PE P-22:1_18:1

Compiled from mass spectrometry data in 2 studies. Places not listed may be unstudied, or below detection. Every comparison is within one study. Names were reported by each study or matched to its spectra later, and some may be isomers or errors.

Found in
subcutaneous adipose tissue (Homo sapiens): 1 study
visceral adipose tissue (Homo sapiens): 1 study
HCT116 spheroids (Homo sapiens): 1 study
HT-29 spheroids (Homo sapiens): 1 study

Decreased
obese vs lean, visceral depot, in visceral white adipose tissue pools from humans: 2.9× (n=3)